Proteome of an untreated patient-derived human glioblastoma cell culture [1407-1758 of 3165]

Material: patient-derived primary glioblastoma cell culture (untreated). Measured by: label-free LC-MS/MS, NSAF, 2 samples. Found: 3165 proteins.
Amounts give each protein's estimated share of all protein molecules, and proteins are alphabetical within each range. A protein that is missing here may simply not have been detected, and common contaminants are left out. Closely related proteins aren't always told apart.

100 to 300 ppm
AARS1 (Alanine--tRNA ligase, cytoplasmic); AARS2 (Alanine--tRNA ligase, mitochondrial); ABCF1 (ATP-binding cassette sub-family F member 1); ABHD16A (Phosphatidylserine lipase ABHD16A); ACAD8 (Isobutyryl-CoA dehydrogenase, mitochondrial); ACADSB (Short/branched chain specific acyl-CoA dehydrogenase, mitochondrial); ACSF3 (Malonate--CoA ligase ACSF3, mitochondrial); ACSL4 (Long-chain-fatty-acid--CoA ligase 4); ACTG2 (Actin, gamma-enteric smooth muscle); ACTR3C (Actin-related protein 3C); ADPGK (ADP-dependent glucokinase); AGPAT1 (1-acyl-sn-glycerol-3-phosphate acyltransferase alpha); AIP (AH receptor-interacting protein); ALDH1B1 (Aldehyde dehydrogenase X, mitochondrial); ALDH5A1 (Succinate-semialdehyde dehydrogenase, mitochondrial); ALG1 (Chitobiosyldiphosphodolichol beta-mannosyltransferase); ANP32A (Acidic leucine-rich nuclear phosphoprotein 32 family member A); AP3M1 (AP-3 complex subunit mu-1); APOBEC3C (DNA dC->dU-editing enzyme APOBEC-3C); APRT (Adenine phosphoribosyltransferase); ARF5 (ADP-ribosylation factor 5); ARL6IP1 (ADP-ribosylation factor-like protein 6-interacting protein 1).
ARMCX2 (Armadillo repeat-containing X-linked protein 2); ARSA (Arylsulfatase A); ASF1A (Histone chaperone ASF1A); ATP13A1 (Endoplasmic reticulum transmembrane helix translocase); ATP2A1 (Sarcoplasmic/endoplasmic reticulum calcium ATPase 1); ATP2B3 (Plasma membrane calcium-transporting ATPase 3); ATP6AP1 (V-type proton ATPase subunit S1); ATP6AP2 (Renin receptor); ATP6V1H (V-type proton ATPase subunit H); AUP1 (Lipid droplet-regulating VLDL assembly factor AUP1); BAX (Apoptosis regulator BAX); BAZ1B (Tyrosine-protein kinase BAZ1B); BDH1 (D-beta-hydroxybutyrate dehydrogenase, mitochondrial); BLOC1S2 (Biogenesis of lysosome-related organelles complex 1 subunit 2); BLVRA (Biliverdin reductase A); BRI3BP (BRI3-binding protein); BRIX1 (Ribosome biogenesis protein BRX1 homolog); BZW1 (eIF5-mimic protein 2); C6orf120 (UPF0669 protein C6orf120); CAPNS1 (Calpain small subunit 1); CARHSP1 (Calcium-regulated heat-stable protein 1); CAV2 (Caveolin-2).
CCDC124 (Coiled-coil domain-containing protein 124); CD151 (CD151 antigen); CDK2AP1 (Cyclin-dependent kinase 2-associated protein 1); CHLSN (Protein cholesin); CKAP5 (Cytoskeleton-associated protein 5); CLINT1 (Clathrin interactor 1); CLPB (Mitochondrial disaggregase); CMAS (N-acylneuraminate cytidylyltransferase); CNN2 (Calponin-2); COA3 (Cytochrome c oxidase assembly factor 3 homolog, mitochondrial); COA4 (Cytochrome c oxidase assembly factor 4 homolog, mitochondrial); COLGALT1 (Procollagen galactosyltransferase 1); COPA (Coatomer subunit alpha); COPS3 (COP9 signalosome complex subunit 3); COPS6 (COP9 signalosome complex subunit 6); COPZ1 (Coatomer subunit zeta-1); CPQ (Carboxypeptidase Q); CPSF7 (Cleavage and polyadenylation specificity factor subunit 7); CPVL (Probable serine carboxypeptidase CPVL); CRMP1 (Dihydropyrimidinase-related protein 1); CSDE1 (Cold shock domain-containing protein E1); CTBP1 (C-terminal-binding protein 1).
CTNNA2 (Catenin alpha-2); CYP51A1 (Lanosterol 14-alpha demethylase); DAG1 (Dystroglycan 1); DAP3 (Small ribosomal subunit protein mS29); DCTN4 (Dynactin subunit 4); DDAH1 (N(G),N(G)-dimethylarginine dimethylaminohydrolase 1); DEK (Protein DEK); DERL1 (Derlin-1); DNAJB4 (DnaJ homolog subfamily B member 4); DNAJC3 (DnaJ homolog subfamily C member 3); DYNC1LI1 (Cytoplasmic dynein 1 light intermediate chain 1); DYNC1LI2 (Cytoplasmic dynein 1 light intermediate chain 2); EBP (3-beta-hydroxysteroid-Delta(8),Delta(7)-isomerase); EIF3C (Eukaryotic translation initiation factor 3 subunit C); EIF3D (Eukaryotic translation initiation factor 3 subunit D); EIF3F (Eukaryotic translation initiation factor 3 subunit F); EIF3K (Eukaryotic translation initiation factor 3 subunit K); EIF4B (Eukaryotic translation initiation factor 4B); EIF5B (Eukaryotic translation initiation factor 5B); EMC10 (ER membrane protein complex subunit 10); EMC3 (ER membrane protein complex subunit 3); EPB41L3 (Band 4.1-like protein 3).
ERGIC3 (Endoplasmic reticulum-Golgi intermediate compartment protein 3); ETF1 (Eukaryotic peptide chain release factor subunit 1); ETFDH (Electron transfer flavoprotein-ubiquinone oxidoreductase, mitochondrial); EWSR1 (RNA-binding protein EWS); EXOSC3 (Exosome complex component RRP40); EXOSC8 (Exosome complex component RRP43); FAHD2A (Oxaloacetate tautomerase FAHD2A, mitochondrial); FAM241B (Protein FAM241B); FARP1 (FERM, ARHGEF and pleckstrin domain-containing protein 1); FBLL1 (RNA 2'-O-methyltransferase FBLL1); FDX1 (Adrenodoxin, mitochondrial); FEN1 (Flap endonuclease 1); FIP1L1 (Pre-mRNA 3'-end-processing factor FIP1); FKBP1A (Peptidyl-prolyl cis-trans isomerase FKBP1A); FKBP3 (Peptidyl-prolyl cis-trans isomerase FKBP3); FLOT1 (Flotillin-1); FN1 (Fibronectin); FXR2 (RNA-binding protein FXR2); GARS1 (Glycine--tRNA ligase); GCDH (Glutaryl-CoA dehydrogenase, mitochondrial); GCSH (Glycine cleavage system H protein, mitochondrial); GIPC1 (PDZ domain-containing protein GIPC1).
GMPS (GMP synthase [glutamine-hydrolyzing]); GNA14 (Guanine nucleotide-binding protein subunit alpha-14); GOLIM4 (Golgi integral membrane protein 4); GOPC (Golgi-associated PDZ and coiled-coil motif-containing protein); GOSR2 (Golgi SNAP receptor complex member 2); GPS1 (COP9 signalosome complex subunit 1); GPX7 (Glutathione peroxidase 7); GPX8 (Probable glutathione peroxidase 8); GRB2 (Growth factor receptor-bound protein 2); GSTZ1 (Maleylacetoacetate isomerase); GUK1 (Guanylate kinase); H1-0 (Histone H1.0); HACD2 (Very-long-chain (3R)-3-hydroxyacyl-CoA dehydratase 2); HAT1 (Histone acetyltransferase type B catalytic subunit); HAX1 (HCLS1-associated protein X-1); HMGN5 (High mobility group nucleosome-binding domain-containing protein 5); HSDL1 (Inactive hydroxysteroid dehydrogenase-like protein 1); HTRA2 (Serine protease HTRA2, mitochondrial); IGF2R (Cation-independent mannose-6-phosphate receptor); INF2 (Inverted formin-2); IPO7 (Importin-7); ISG15 (Ubiquitin-like protein ISG15).
JPT2 (Jupiter microtubule associated homolog 2); KIF5B (Kinesin-1 heavy chain); LAMTOR4 (Ragulator complex protein LAMTOR4); LARS1 (Leucine--tRNA ligase, cytoplasmic); LASP1 (LIM and SH3 domain protein 1); LPCAT1 (Lysophosphatidylcholine acyltransferase 1); LSM12 (Protein LSM12); LYAR (Cell growth-regulating nucleolar protein); M6PR (Cation-dependent mannose-6-phosphate receptor); MACROH2A2 (Core histone macro-H2A.2); MBOAT7 (Membrane-bound acylglycerophosphatidylinositol O-acyltransferase MBOAT7); MCM4 (DNA replication licensing factor MCM4); MCM5 (DNA replication licensing factor MCM5); MCM7 (DNA replication licensing factor MCM7); MCTS1 (Malignant T-cell-amplified sequence 1); MEPCE (7SK snRNA methylphosphate capping enzyme); MEST (Mesoderm-specific transcript homolog protein); MGME1 (Mitochondrial genome maintenance exonuclease 1); MMAB (Corrinoid adenosyltransferase MMAB); MMUT (Methylmalonyl-CoA mutase, mitochondrial); MPC2 (Mitochondrial pyruvate carrier 2); MPDU1 (Mannose-P-dolichol utilization defect 1 protein).
MRPL14 (Large ribosomal subunit protein uL14m); MRPL21 (Large ribosomal subunit protein bL21m); MRPL22 (Large ribosomal subunit protein uL22m); MRPL23 (Large ribosomal subunit protein uL23m); MRPL39 (Large ribosomal subunit protein mL39); MRPL4 (Large ribosomal subunit protein uL4m); MRPL42 (Large ribosomal subunit protein mL42); MRPL46 (Large ribosomal subunit protein mL46); MRPS14 (Small ribosomal subunit protein uS14m); MRPS27 (Small ribosomal subunit protein mS27); MRPS35 (Small ribosomal subunit protein mS35); MT-ATP6 (ATP synthase F(0) complex subunit a); MTA2 (Metastasis-associated protein MTA2); MTAP (S-methyl-5'-thioadenosine phosphorylase); MTCH1 (Mitochondrial carrier homolog 1); MTFR1L (Mitochondrial fission regulator 1-like); MTHFD1L (Monofunctional C1-tetrahydrofolate synthase, mitochondrial); MTX1 (Metaxin-1); MYL1 (Myosin light chain 1/3, skeletal muscle isoform); NAGLU (Alpha-N-acetylglucosaminidase); NCBP2 (Nuclear cap-binding protein subunit 2); NCKAP1 (Nck-associated protein 1).
NDUFAF4 (NADH dehydrogenase [ubiquinone] 1 alpha subcomplex assembly factor 4); NDUFB3 (NADH dehydrogenase [ubiquinone] 1 beta subcomplex subunit 3); NDUFS7 (NADH dehydrogenase [ubiquinone] iron-sulfur protein 7, mitochondrial); NFIX (Nuclear factor 1 X-type); NFS1 (Cysteine desulfurase); NHERF2 (Na(+)/H(+) exchange regulatory cofactor NHE-RF2); NIFK (MKI67 FHA domain-interacting nucleolar phosphoprotein); NIPSNAP3A (Protein NipSnap homolog 3A); NMT1 (Glycylpeptide N-tetradecanoyltransferase 1); NOP10 (H/ACA ribonucleoprotein complex subunit 3); NOP16 (Nucleolar protein 16); NOP2 (28S rRNA (cytosine(4447)-C(5))-methyltransferase); NPEPPS (Puromycin-sensitive aminopeptidase); NUP107 (Nuclear pore complex protein Nup107); NUP155 (Nuclear pore complex protein Nup155); NUP35 (Nucleoporin NUP35); NUP62 (Nuclear pore glycoprotein p62); NUP93 (Nuclear pore complex protein Nup93); NUTF2 (Nuclear transport factor 2); OPA3 (Optic atrophy 3 protein); OSBPL8 (Oxysterol-binding protein-related protein 8); OTUB1 (Ubiquitin thioesterase OTUB1).
OXSM (3-oxoacyl-[acyl-carrier-protein] synthase, mitochondrial); P4HA2 (Prolyl 4-hydroxylase subunit alpha-2); P4HTM (Transmembrane prolyl 4-hydroxylase); PABPC4 (Polyadenylate-binding protein 4); PALS2 (Protein PALS2); PARVA (Alpha-parvin); PBXIP1 (Pre-B-cell leukemia transcription factor-interacting protein 1); PC (Pyruvate carboxylase, mitochondrial); PCNP (PEST proteolytic signal-containing nuclear protein); PDE12 (2',5'-phosphodiesterase 12); PDLIM5 (PDZ and LIM domain protein 5); PELP1 (Proline-, glutamic acid- and leucine-rich protein 1); PEX19 (Peroxisomal biogenesis factor 19); PFDN1 (Prefoldin subunit 1); PFDN4 (Prefoldin subunit 4); PGK2 (Phosphoglycerate kinase 2); PGLS (6-phosphogluconolactonase); PHF6 (PHD finger protein 6); PITPNA (Phosphatidylinositol transfer protein alpha isoform); PLAUR (Urokinase plasminogen activator surface receptor); PLOD2 (Procollagen-lysine,2-oxoglutarate 5-dioxygenase 2); PML (Protein PML).
POLR2H (DNA-directed RNA polymerases I, II, and III subunit RPABC3); PPFIBP1 (Liprin-beta-1); PPIE (Peptidyl-prolyl cis-trans isomerase E); PPIH (Peptidyl-prolyl cis-trans isomerase H); PPP1R14B (Protein phosphatase 1 regulatory subunit 14B); PPP1R18 (Phostensin); PREB (Guanine nucleotide-exchange factor SEC12); PRNP (Major prion protein); PRPF6 (Pre-mRNA-processing factor 6); PRXL2A (Peroxiredoxin-like 2A); PSMB7 (Proteasome subunit beta type-7); PTCD3 (Small ribosomal subunit protein mS39); PTRH1 (Peptidyl-tRNA hydrolase); PXN (Paxillin); PYM1 (Partner of Y14 and mago); QDPR (Dihydropteridine reductase); QKI (KH domain-containing RNA-binding protein QKI); RAE1 (mRNA export factor RAE1); RBM3 (RNA-binding protein 3); RBMX (RNA-binding motif protein, X chromosome); RDH11 (Retinol dehydrogenase 11); RETSAT (All-trans-retinol 13,14-reductase).
RFC4 (Replication factor C subunit 4); RMDN3 (Regulator of microtubule dynamics protein 3); RNMT (mRNA cap guanine-N(7) methyltransferase); RO60 (RNA-binding protein RO60); RPA1 (Replication protein A 70 kDa DNA-binding subunit); RPL11 (Large ribosomal subunit protein uL5); RRS1 (Ribosome biogenesis regulatory protein homolog); RTN1 (Reticulon-1); SAFB (Scaffold attachment factor B1); SAMM50 (Sorting and assembly machinery component 50 homolog); SCPEP1 (Retinoid-inducible serine carboxypeptidase); SEC63 (Translocation protein SEC63 homolog); SELENOF (Selenoprotein F); SEPTIN6 (Septin-6); SERPINB6 (Serpin B6); SF3A2 (Splicing factor 3A subunit 2); SIRPA (Tyrosine-protein phosphatase non-receptor type substrate 1); SLC25A20 (Mitochondrial carnitine/acylcarnitine carrier protein); SLC25A22 (Mitochondrial glutamate carrier 1); SLC30A7 (Zinc transporter 7); SLC7A5 (Large neutral amino acids transporter small subunit 1); SMARCA5 (SWI/SNF-related matrix-associated actin-dependent regulator of chromatin subfamily A member 5).
SMC3 (Structural maintenance of chromosomes protein 3); SMPD1 (Sphingomyelin phosphodiesterase); SMS (Spermine synthase); SPR (Sepiapterin reductase); SQSTM1 (Sequestosome-1); SRM (Spermidine synthase); SRP19 (Signal recognition particle 19 kDa protein); SRRM1 (Serine/arginine repetitive matrix protein 1); SRSF11 (Serine/arginine-rich splicing factor 11); ST13P4 (Putative protein FAM10A4); STARD3NL (STARD3 N-terminal-like protein); STBD1 (Starch-binding domain-containing protein 1); STIM1 (Stromal interaction molecule 1); STT3A (Dolichyl-diphosphooligosaccharide--protein glycosyltransferase subunit STT3A); STT3B (Dolichyl-diphosphooligosaccharide--protein glycosyltransferase subunit STT3B); STUB1 (E3 ubiquitin-protein ligase CHIP); STX4 (Syntaxin-4); STXBP3 (Syntaxin-binding protein 3); SUB1 (Activated RNA polymerase II transcriptional coactivator p15); SUGP2 (SURP and G-patch domain-containing protein 2); TACC1 (Transforming acidic coiled-coil-containing protein 1); TAPT1 (Transmembrane anterior posterior transformation protein 1 homolog).
TAX1BP3 (Tax1-binding protein 3); TBCB (Tubulin-folding cofactor B); TBL2 (Transducin beta-like protein 2); TBRG4 (FAST kinase domain-containing protein 4); TK2 (Thymidine kinase 2, mitochondrial); TMEM106B (Transmembrane protein 106B); TMEM192 (Transmembrane protein 192); TMEM30A (Cell cycle control protein 50A); TMEM97 (Sigma intracellular receptor 2); TMUB1 (Transmembrane and ubiquitin-like domain-containing protein 1); TOR1B (Torsin-1B); TRA2A (Transformer-2 protein homolog alpha); TRAM1 (Translocating chain-associated membrane protein 1); TRMT112 (Multifunctional methyltransferase subunit TRM112-like protein); TST (Thiosulfate sulfurtransferase); TUBA1C (Tubulin alpha-1C chain); TWF2 (Twinfilin-2); UBAC2 (Ubiquitin-associated domain-containing protein 2); UBE2NL (Putative ubiquitin-conjugating enzyme E2 N-like); UBXN1 (UBX domain-containing protein 1); UFC1 (Ubiquitin-fold modifier-conjugating enzyme 1); UPF1 (Regulator of nonsense transcripts 1).
UPP1 (Uridine phosphorylase 1); USP39 (Ubiquitin carboxyl-terminal hydrolase 39); UTRN (Utrophin); VMP1 (Vacuole membrane protein 1); VPS29 (Vacuolar protein sorting-associated protein 29); VPS35 (Vacuolar protein sorting-associated protein 35); VPS45 (Vacuolar protein sorting-associated protein 45); WDR18 (WD repeat-containing protein 18); WDR82 (WD repeat-containing protein 82); WFS1 (Wolframin); YARS2 (Tyrosine--tRNA ligase, mitochondrial); YKT6 (Synaptobrevin homolog YKT6); YTHDF3 (YTH domain-containing family protein 3); ZC3HAV1 (Zinc finger CCCH-type antiviral protein 1); ZFPL1 (Zinc finger protein-like 1); ZNF326 (DBIRD complex subunit ZNF326).

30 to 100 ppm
ABAT (4-aminobutyrate aminotransferase, mitochondrial); CASK (Peripheral plasma membrane protein CASK); DNAJA3 (DnaJ homolog subfamily A member 3, mitochondrial); EIF4H (Eukaryotic translation initiation factor 4H); EMC4 (ER membrane protein complex subunit 4); EPN1 (Epsin-1); EXOG (Nuclease EXOG, mitochondrial); EXOSC7 (Exosome complex component RRP42); GSTO1 (Glutathione S-transferase omega-1); HYPK (Huntingtin-interacting protein K); JAM3 (Junctional adhesion molecule C); MRPL10 (Large ribosomal subunit protein uL10m); NUP54 (Nucleoporin p54); P4HA1 (Prolyl 4-hydroxylase subunit alpha-1); PAWR (PRKC apoptosis WT1 regulator protein); PEF1 (Peflin); PEX11B (Peroxisomal membrane protein 11B); PRPS2 (Ribose-phosphate pyrophosphokinase 2); PSMD9 (26S proteasome non-ATPase regulatory subunit 9).
RABAC1 (Prenylated Rab acceptor protein 1); RBM25 (RNA-binding protein 25); SPC24 (Kinetochore protein Spc24); SRRM2 (Serine/arginine repetitive matrix protein 2); SRSF5 (Serine/arginine-rich splicing factor 5); SSRP1 (FACT complex subunit SSRP1); TSN (Translin); UBA2 (SUMO-activating enzyme subunit 2); XPNPEP3 (Xaa-Pro aminopeptidase 3).